**Ppp3cc Serine/threonine-protein phosphatase in Rattus norvegicus**

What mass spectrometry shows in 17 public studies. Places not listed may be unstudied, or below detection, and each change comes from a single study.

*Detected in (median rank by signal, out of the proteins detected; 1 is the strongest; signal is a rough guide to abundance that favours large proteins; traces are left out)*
- spermatids	#760 of 4200 (1 study)
- spermatocytes	#980 of 4300 (1 study)
- testis	#1500 of 5600 (1 study)
- bone marrow mesenchymal stromal cells	#2500 of 7300 (1 study)
- cerebellar white matter	#2400 of 4900 (1 study)
- nucleus accumbens	#2600 of 5900 (2 studies, 2600 to 2700)
- heart	#2900 of 6500 (2 studies, 2400 to 3500)
- cerebellum molecular layer	#2700 of 5100 (1 study)
- skeletal muscle	#2300 of 3400 (1 study)
- medial prefrontal cortex	#2900 of 4500 (1 study)
- right ventricle	#3100 of 5300 (1 study)
- hippocampus	#3600 of 6800 (4 studies, 3200 to 4200)
- left ventricle	#3300 of 5400 (1 study)
- neurointermediate lobe of pituitary	#3700 of 6800 (1 study)
- right atrium	#3700 of 5700 (1 study)
- INS-1E cells	#4900 of 10000 (1 study)

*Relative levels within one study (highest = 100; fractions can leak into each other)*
- testis 100, skeletal muscle 49, lung 20, kidney 14
- fractions of INS-1E cells: cytoplasm 100, whole 38, membranes 11

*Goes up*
- hearts of young Sprague-Dawley rats, males and females pooled; doxorubicin vs saline: 2.4× (n=6)

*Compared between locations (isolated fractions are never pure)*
- Rattus norvegicus brain; synaptic vesicle fraction vs synaptosome fraction: 1.6× lower (n=3)
- Rattus norvegicus INS-1E cells; cytoplasm vs total lysate: 1.8× higher (n=3)
- Rattus norvegicus INS-1E cells; membrane fraction vs total lysate: 4.4× lower (n=3)
- Rattus norvegicus; leg muscle vs kidney: 3.8× higher (n=4)
- Rattus norvegicus; testis vs kidney: 7.2× higher (n=4)